# Tryptophan synthase beta chain 1, chloroplastic (TSB1), Arabidopsis thaliana

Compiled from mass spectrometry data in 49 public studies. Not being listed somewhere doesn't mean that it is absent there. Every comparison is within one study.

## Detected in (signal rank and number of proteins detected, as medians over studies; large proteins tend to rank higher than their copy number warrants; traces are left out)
- whole plant — #360 of 4900 (3 studies, 340 to 2000)
- cell suspension culture — #630 of 4800 (1 study)
- leaf epidermis (Arabidopsis thaliana with Fusarium graminearum) — #560 of 3600 (1 study)
- rosette — #690 of 3800 (3 studies, 450 to 740)
- leaf epidermis — #730 of 3700 (1 study)
- root — #860 of 4800 (7 studies, 500 to 3600)
- seedling — #840 of 4200 (16 studies, middle half 710 to 1300)
- leaf — #710 of 3000 (7 studies, 480 to 780)
- cultured cells — #1100 of 5100 (2 studies, 390 to 1700)
- dry seed — #790 of 2800 (1 study)
- seedling (Arabidopsis thaliana with Actinacidiphila cocklensis) — #850 of 2400 (1 study)
- seedling (Arabidopsis thaliana with Actinacidiphila bryophytorum) — #850 of 2400 (1 study)
- seed — #1600 of 4600 (2 studies, 740 to 2400)
- embryo — #1000 of 1900 (1 study)
- shoot — #1700 of 5200 (4 studies, 1100 to 2500)

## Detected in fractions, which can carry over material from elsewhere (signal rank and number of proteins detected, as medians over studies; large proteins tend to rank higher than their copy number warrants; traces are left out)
- leaf, chloroplasts — #280 of 1400 (1 study)
- cell suspension culture, soluble fraction — #660 of 6000 (1 study)
- hypocotyl, cytosol — #550 of 2900 (1 study)

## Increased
- seeds of Arabidopsis thaliana Col-0; 48 h vs 26 h after imbibition: 5.5x (n=3)
- whole seedlings of Arabidopsis thaliana Col-0 grown 3 days in the dark; 48 h white light vs 0 h (etiolated): 1.8x (n=3)
- whole seedlings of Arabidopsis thaliana Col-0 grown 3 days in the dark; 72 h white light vs 0 h (etiolated): 2.1x (n=3)
- whole seedlings of Arabidopsis thaliana Col-0 grown 3 days in the dark; 96 h white light vs 0 h (etiolated): 2.3x (n=3)
- 10-day-old Arabidopsis thaliana Col-0 seedlings grown in liquid culture; flg22 (16 h) vs untreated: 3.9x (n=3)
- seedlings of Arabidopsis thaliana Col-0; 150 mM NaCl for 2 days vs untreated, in Col-0: 4.2x (n=3)
- 12-day-old Arabidopsis thaliana seedlings; snap33-1 mutant vs wild type: 1.8x (n=3)

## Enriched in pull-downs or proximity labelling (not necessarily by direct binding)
- streptavidin pull-downs of biotinylated proteins from Arabidopsis thaliana seedlings; Turbo-FMT pull-down vs Turbo-YFP pull-down: 9.6x (n=3)